## Homo sapiens FABP5 – Fatty acid-binding protein 5 (entries 1 to 271 of 1356)

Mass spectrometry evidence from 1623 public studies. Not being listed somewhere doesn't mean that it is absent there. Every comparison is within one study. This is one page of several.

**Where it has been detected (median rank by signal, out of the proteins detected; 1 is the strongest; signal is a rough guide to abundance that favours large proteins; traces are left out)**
- mature monocyte-derived dendritic cells (Homo sapiens with human herpesvirus 2): rank 3 of 3800 (1 study)
- mature monocyte-derived dendritic cells (Homo sapiens with human herpesvirus 1): rank 5 of 3800 (1 study)
- skin organoid epidermis: rank 7 of 7100 (1 study)
- monocyte-derived mature dendritic cells (Homo sapiens with Human alphaherpesvirus 1): rank 8 of 3900 (1 study)
- monocyte-derived mature dendritic cells (Homo sapiens with Human alphaherpesvirus 2): rank 9 of 3900 (1 study)
- monocyte-derived mature dendritic cells: rank 11 of 3900 (1 study)
- mature monocyte-derived dendritic cells: rank 11 of 3800 (1 study)
- microglia: rank 19 of 7200 (1 study)
- SeAx cells: rank 15 of 3500 (1 study)
- endothelial colony forming cells: rank 25 of 8300 (1 study)
- lymphoma cell lines: rank 28 of 9100 (1 study)
- head and neck squamous cell carcinoma tumor: rank 32 of 9200 (1 study)
- cardiac endothelial cells: rank 34 of 8400 (1 study)
- uterine fluid: rank 20 of 2400 (1 study)
- trophectoderm-like cells: rank 38 of 8600 (1 study)
- anus: rank 21 of 2600 (1 study)
- B-ALL cells: rank 19 of 1800 (1 study)
- urothelial cells: rank 41 of 7500 (1 study)
- liver endothelial cells: rank 45 of 8400 (1 study)
- urothelial cells (Homo sapiens with BK polyomavirus): rank 43 of 7500 (1 study)
- KG-1a cells: rank 39 of 6000 (1 study)
- blood outgrowth endothelial cells: rank 47 of 8300 (1 study)
- vagina (microbial community with Homo sapiens): rank 12 of 520 (1 study)
- OCI cells: rank 30 of 2900 (1 study)
- alveoli: rank 22 of 1400 (1 study)
- esophagus: rank 35 of 3400 (5 studies, 20 to 89)
- lung endothelial cells: rank 58 of 8500 (1 study)
- KG-1 cells: rank 49 of 6000 (1 study)
- oral squamous cell carcinoma: rank 43 of 4600 (1 study)
- SK-N-BE(2)-C cells: rank 47 of 4700 (1 study)
- tumor interstitial fluid: rank 26 of 1400 (2 studies, 3 to 48)
- JJN-3 cells: rank 69 of 8400 (1 study)
- teratoma: rank 44 of 3400 (1 study)
- iPSC-derived macrophages: rank 51 of 4500 (4 studies, 9 to 490)
- blastocyst: rank 58 of 5800 (1 study)
- stratum corneum: rank 34 of 1800 (2 studies, 13 to 55)
- BE(2)-C cells: rank 60 of 5400 (2 studies, 34 to 85)
- double-positive cells: rank 62 of 5800 (1 study)
- transplanted colon organoids: rank 58 of 4700 (1 study)
- IMR-32 cells: rank 48 of 3200 (1 study)
- THP-1 macrophages: rank 59 of 4800 (11 studies, middle half 29 to 100)
- anterior lens capsule: rank 65 of 5500 (1 study)
- LP-1 cells: rank 80 of 8100 (1 study)
- dorsal subventricular zone: rank 25 of 770 (1 study)
- colon goblet cells: rank 77 of 6800 (1 study)
- oral squamous cell carcinoma tissue: rank 39 of 1700 (1 study)
- MOLM-13 cells: rank 67 of 4800 (4 studies, 15 to 120)
- mobilized peripheral blood CD34+ cells: rank 89 of 8300 (1 study)
- SW1463 cells: rank 93 of 8600 (1 study)
- lateral ganglionic eminence: rank 28 of 770 (1 study)
- epidermis of skin equivalent: rank 61 of 3700 (1 study)
- stem cell-derived islets: rank 71 of 4700 (1 study)
- brain endothelial cells: rank 97 of 8500 (1 study)
- organotypic epidermis: rank 87 of 6700 (1 study)
- MM.1S cells: rank 82 of 5600 (8 studies, middle half 69 to 220)
- neurons: rank 83 of 5800 (1 study)
- cervix: rank 25 of 460 (1 study)
- lentoid bodies: rank 110 of 8700 (1 study)
- GP2d cells: rank 93 of 6200 (1 study)
- OCI-AML2 cells: rank 86 of 5200 (2 studies, 75 to 97)
- kidney endothelial cells: rank 110 of 8500 (1 study)
- esophageal epithelium: rank 61 of 2500 (1 study)
- medial ganglionic eminence: rank 34 of 760 (1 study)
- brainstem: rank 79 of 4000 (1 study)
- SEM cells: rank 110 of 8100 (1 study)
- lens: rank 38 of 880 (2 studies, 30 to 45)
- leukemic stem/progenitor cells: rank 110 of 7800 (1 study)
- iPSC-derived midbrain dopaminergic neurons: rank 110 of 6800 (2 studies, 56 to 160)
- melanoma: rank 110 of 7300 (3 studies, 32 to 370)
- KKU-100 cells: rank 15 of 130 (1 study)
- telencephalic organoids: rank 100 of 5900 (1 study)
- subplate: rank 39 of 830 (1 study)
- HUVEC-CS cells: rank 100 of 5900 (1 study)
- OCI-AML3 cells: rank 91 of 4300 (3 studies, 63 to 190)
- epithelium overlying fibroblastic foci: rank 70 of 2500 (1 study)
- PC-3 and PC-3M cells: rank 72 of 2600 (1 study)
- vertebra: rank 110 of 5700 (1 study)
- ventricular zone: rank 75 of 2600 (1 study)
- tumor-associated macrophages: rank 100 of 4700 (2 studies, 99 to 100)
- KM12SM cells: rank 120 of 6700 (1 study)
- SK-N-BE(2) cells: rank 120 of 6600 (2 studies, 95 to 150)
- OCI-AML5 cells: rank 120 of 5900 (1 study)
- striatum: rank 44 of 840 (1 study)
- Jurkat cells: rank 110 of 5600 (19 studies, middle half 84 to 220)
- nasal secretions: rank 57 of 1400 (1 study)
- cultured adipocytes: rank 120 of 6000 (1 study)
- gastric tumor tissue: rank 60 of 1500 (1 study)
- gingiva: rank 60 of 1400 (1 study)
- 2-cell embryo: rank 120 of 6100 (1 study)
- ocular surface: rank 64 of 1600 (1 study)
- SIG-M5 cells: rank 120 of 5800 (1 study)
- Mono-Mac-6 cells: rank 130 of 6000 (1 study)
- OCI-Ly1 cells: rank 150 of 7900 (1 study)
- lung airway cells: rank 67 of 1500 (1 study)
- pelvis: rank 130 of 5400 (1 study)
- small airway: rank 90 of 2600 (1 study)
- HGEK-16 gingival keratinocytes (Homo sapiens with Aggregatibacter aphrophilus with Aggregatibacter actinomycetemcomitans): rank 100 of 3300 (1 study)
- germinal vesicle oocytes: rank 140 of 6000 (1 study)
- tear fluid and conjunctival cells: rank 59 of 1100 (1 study)
- THP-1 cells (Homo sapiens with Mycobacterium marinum): rank 99 of 3100 (1 study)
- cerebellar white matter: rank 54 of 890 (1 study)
- Ewing sarcoma cells: rank 160 of 7300 (1 study)
- endometrial organoids: rank 59 of 1100 (1 study)
- skin epidermis: rank 28 of 240 (1 study)
- RKO cells: rank 140 of 5600 (8 studies, middle half 120 to 250)
- iPSC-derived microglia: rank 130 of 4800 (4 studies, 54 to 560)
- tear fluid: rank 84 of 2100 (8 studies, middle half 69 to 120)
- RS4;11 cells: rank 140 of 5800 (1 study)
- PC-3 cells: rank 150 of 6400 (9 studies, middle half 100 to 190)
- ChiPS4 cells: rank 120 of 3900 (1 study)
- Purkinje cells: rank 110 of 3400 (1 study)
- inner limiting membrane: rank 49 of 670 (1 study)
- monocyte-derived macrophages: rank 110 of 3400 (11 studies, middle half 91 to 280)
- MM6 cells: rank 150 of 5900 (1 study)
- epidermis: rank 62 of 1000 (5 studies, 40 to 1100)
- LS174T cells: rank 130 of 4700 (2 studies, 19 to 250)
- buccal epithelial cells: rank 41 of 440 (1 study)
- HGEK-16 gingival keratinocytes: rank 110 of 3100 (1 study)
- U-937 cells: rank 140 of 4900 (7 studies, 110 to 500)
- CD34+ hematopoietic stem/progenitor cells: rank 160 of 7000 (1 study)
- HGEK-16 gingival keratinocytes (Homo sapiens with Aggregatibacter aphrophilus): rank 110 of 3300 (1 study)
- CD8+ CAR-T cells: rank 160 of 6400 (1 study)
- H1299 cells: rank 170 of 7300 (3 studies, 160 to 840)
- U1 cells (Homo sapiens with Human immunodeficiency virus 1): rank 160 of 6400 (1 study)
- aortic smooth muscle cells: rank 150 of 5300 (1 study)
- pluripotent stem cells: rank 160 of 5600 (1 study)
- melanoma tumor: rank 110 of 2700 (1 study)
- KM12C cells: rank 170 of 6800 (1 study)
- lung alveoli: rank 86 of 1700 (1 study)
- gingival crevicular fluid: rank 64 of 880 (1 study)
- neural progenitor cells: rank 160 of 5700 (5 studies, 97 to 470)
- OPM-2 cells: rank 200 of 8100 (1 study)
- Ramos cells: rank 150 of 4500 (5 studies, 77 to 370)
- honeycomb cyst airway: rank 130 of 3500 (1 study)
- frontal lobe: rank 120 of 3000 (1 study)
- Huh-7 Lunet cells: rank 120 of 2700 (1 study)
- OVCAR-8 cells: rank 150 of 4100 (2 studies, 140 to 150)
- HEL92.1.7 cells: rank 180 of 5800 (1 study)
- saliva (microbial community with Homo sapiens): rank 77 of 1100 (1 study)
- spinal cord: rank 66 of 820 (1 study)
- saliva: rank 52 of 500 (16 studies, middle half 42 to 55)
- HGEK-16 gingival keratinocytes (Homo sapiens with Aggregatibacter actinomycetemcomitans): rank 140 of 3300 (1 study)
- hippocampal graft (Homo sapiens with Mus musculus): rank 210 of 7600 (1 study)
- KMS-34 cells: rank 160 of 4700 (1 study)
- circulating osteoprogenitor cells: rank 130 of 2900 (1 study)
- MV4-11 cells: rank 190 of 6300 (6 studies, 75 to 320)
- EOL-1 cells: rank 180 of 5900 (1 study)
- epiretinal membrane: rank 83 of 1200 (1 study)
- SK-N-BE(2) cells (Homo sapiens with Human alphaherpesvirus 3): rank 180 of 5600 (1 study)
- ascending colon: rank 120 of 2300 (1 study)
- peripheral blood leukocytes: rank 160 of 4100 (1 study)
- HL-60 cells: rank 170 of 4600 (6 studies, 89 to 1900)
- gastric tumor stroma: rank 100 of 1500 (1 study)
- aortic endothelial cells: rank 200 of 6100 (2 studies, 79 to 320)
- rectal cancer: rank 160 of 4000 (1 study)
- PLB-985 cells: rank 200 of 5900 (1 study)
- SW48 cells: rank 150 of 3400 (1 study)
- LUHMES cells: rank 180 of 4700 (2 studies, 110 to 260)
- SKM-1 cells: rank 210 of 6000 (1 study)
- differentiated neural progenitor cells: rank 210 of 5900 (1 study)
- Burkitt lymphoma tumor: rank 190 of 4900 (1 study)
- dermal interstitial fluid: rank 97 of 1300 (1 study)
- MOLT-4 cells: rank 200 of 5600 (2 studies, 110 to 300)
- H1688 cells: rank 130 of 2200 (1 study)
- iPSC-derived myoblasts: rank 210 of 5700 (1 study)
- HCT116 cells: rank 200 of 5400 (31 studies, middle half 140 to 350)
- imBMEP-A cells: rank 160 of 3500 (1 study)
- glioblastoma: rank 170 of 3600 (5 studies, 55 to 430)
- Kasumi-1 cells: rank 190 of 4500 (3 studies, 180 to 240)
- HPDE cells: rank 140 of 2500 (1 study)
- ME-1 cells: rank 220 of 5800 (1 study)
- medulla oblongata: rank 150 of 2900 (1 study)
- air-liquid interface bronchial epithelial cultures (Homo sapiens with Rhinovirus C): rank 120 of 1900 (1 study)
- WaGa cells (Homo sapiens with Merkel cell polyomavirus): rank 180 of 4200 (1 study)
- colon organoids: rank 170 of 3300 (3 studies, 150 to 960)
- bladder cancer cell lines: rank 200 of 4900 (1 study)
- gingival crevicular fluid (Homo sapiens with microbial community): rank 140 of 2500 (1 study)
- renal proximal tubular epithelial cells: rank 250 of 7500 (1 study)
- fibroblastic foci: rank 130 of 2000 (2 studies, 100 to 160)
- colon cancer cells: rank 230 of 6100 (1 study)
- SW480 and SW620 cells: rank 180 of 3700 (1 study)
- limbal epithelial stem cells: rank 190 of 4100 (1 study)
- ES-2 cells: rank 210 of 4800 (1 study)
- renal proximal tubular epithelial cells (Homo sapiens with BK polyomavirus): rank 260 of 7500 (1 study)
- IGROV1 cells: rank 220 of 5200 (1 study)
- THP-1 macrophages (Homo sapiens with Vaccinia virus): rank 260 of 7200 (1 study)
- mature scar: rank 110 of 1400 (1 study)
- iPSC-derived midbrain progenitor cells: rank 250 of 6700 (1 study)
- bronchial epithelial cells (Homo sapiens with Severe acute respiratory syndrome-related coronavirus): rank 220 of 5400 (1 study)
- lung microvascular endothelial cells: rank 210 of 4600 (1 study)
- SupT1 cells: rank 150 of 2300 (1 study)
- 2102Ep cells: rank 170 of 3200 (1 study)
- colorectal adenoma: rank 220 of 5200 (2 studies, 170 to 280)
- gastric tumor tissue immune cells: rank 120 of 1600 (1 study)
- H1975 cells: rank 170 of 3000 (1 study)
- KBM-7 cells: rank 270 of 7500 (1 study)
- induced neurons: rank 250 of 6400 (5 studies, 230 to 1800)
- LS1034 cells: rank 280 of 7900 (1 study)
- SK-MEL-2 cells: rank 260 of 6600 (1 study)
- trophoblast stem cells: rank 230 of 5200 (2 studies, 130 to 320)
- LS180 cells: rank 330 of 11000 (1 study)
- bronchial epithelial cells: rank 190 of 3600 (2 studies, 140 to 240)
- skin: rank 130 of 1800 (16 studies, middle half 47 to 240)
- skull bone marrow: rank 210 of 4300 (1 study)
- OMM2.5 cells: rank 190 of 3400 (1 study)
- AGS cells: rank 230 of 5300 (3 studies, 220 to 260)
- brown adipocytes: rank 180 of 3100 (1 study)
- SK-MEL-239 cells: rank 220 of 4700 (1 study)
- PeTa cells: rank 200 of 3700 (1 study)
- brain microvascular endothelial cells: rank 230 of 4900 (5 studies, 140 to 380)
- ileum: rank 200 of 3500 (1 study)
- RC-K8 cells: rank 300 of 7800 (1 study)
- hepatocyte-like cells: rank 190 of 3300 (1 study)
- coronary artery endothelial cells: rank 210 of 3900 (4 studies, 70 to 350)
- alveolar type 2 epithelial cells: rank 170 of 2600 (1 study)
- bone marrow: rank 210 of 3800 (2 studies, 190 to 230)
- 451Lu cells: rank 220 of 4000 (1 study)
- PSN1 cells: rank 330 of 8900 (1 study)
- SW620 cells: rank 250 of 5000 (6 studies, 76 to 630)
- amnion: rank 160 of 2100 (1 study)
- internal thoracic artery endothelial cells: rank 190 of 3000 (1 study)
- bronchoalveolar lavage fluid: rank 130 of 1400 (4 studies, 91 to 360)
- NALM-6 cells: rank 320 of 8100 (1 study)
- N/TERT keratinocytes: rank 240 of 4700 (1 study)
- DLD-1 cells: rank 230 of 4200 (8 studies, middle half 160 to 310)
- urinary bladder: rank 240 of 4600 (1 study)
- pelvis bone marrow: rank 260 of 5500 (1 study)
- keratinocytes: rank 230 of 4000 (5 studies, 180 to 500)
- JeKo-1 cells: rank 270 of 5500 (1 study)
- MEG-01 cells: rank 310 of 7300 (2 studies, 25 to 590)
- visceral adipose tissue: rank 170 of 2300 (3 studies, 13 to 180)
- IMR-90 cells: rank 310 of 7500 (1 study)
- NBL-S cells: rank 230 of 3900 (1 study)
- CHP-212 cells: rank 160 of 1900 (1 study)
- epithelial cells: rank 200 of 2900 (1 study)
- THP-1 cells (Homo sapiens with Semliki Forest virus): rank 260 of 4900 (1 study)
- subcutaneous adipose tissue: rank 210 of 3100 (4 studies, 30 to 550)
- U2OS cells: rank 300 of 6400 (15 studies, middle half 150 to 520)
- skull: rank 240 of 4200 (2 studies, 180 to 300)
- nasal epithelium ALI culture: rank 240 of 4300 (1 study)
- umbilical vein endothelial cells: rank 240 of 4100 (6 studies, 69 to 610)
- NCI-H929 cells: rank 350 of 8500 (1 study)
- iPSC-derived dopaminergic neurons: rank 350 of 8800 (1 study)
- prostate cancer organoids: rank 320 of 7100 (1 study)
- HBEC3-KT cells: rank 260 of 4600 (1 study)
- CD4+ CAR-T cells: rank 280 of 5100 (1 study)
- NLF cells: rank 230 of 3600 (1 study)
- hair shaft: rank 81 of 440 (3 studies, 38 to 150)
- cortical plate: rank 200 of 2600 (1 study)
- 3D bone model: rank 230 of 3300 (1 study)
- sputum: rank 150 of 1400 (4 studies, 45 to 530)
- left ventricle: rank 280 of 5000 (5 studies, 210 to 690)
- DU145 cells: rank 310 of 6200 (2 studies, 270 to 360)
- right atrium: rank 290 of 5200 (2 studies, 260 to 310)
- SUM159PT cells: rank 300 of 5600 (5 studies, 110 to 3500)
- bone marrow leukemic blasts: rank 180 of 2200 (1 study)
- THP-1 cells: rank 270 of 4600 (18 studies, middle half 140 to 380)
- thoracic aorta: rank 330 of 6800 (1 study)
- H1944 cells: rank 210 of 2700 (1 study)
- intracranial artery: rank 83 of 420 (1 study)
- A549-ACE2 cells (Homo sapiens with Severe acute respiratory syndrome-related coronavirus): rank 300 of 5700 (1 study)
- hepatic progenitor cells: rank 240 of 3400 (1 study)
- Merkel cell carcinoma xenograft tumor (Homo sapiens with Mus musculus): rank 420 of 11000 (1 study)
- sweat: rank 120 of 920 (2 studies, 120 to 130)
- breast: rank 210 of 2600 (5 studies, 140 to 630)
- A2780 cells: rank 350 of 7300 (3 studies, 210 to 360)
- thymus: rank 230 of 3100 (1 study)
- colon mucosa: rank 250 of 3700 (4 studies, 120 to 360)
- QBI-293 cells: rank 350 of 7000 (1 study)
- induced pluripotent stem cells: rank 350 of 7000 (20 studies, middle half 220 to 780)
- white matter: rank 210 of 2600 (5 studies, 100 to 730)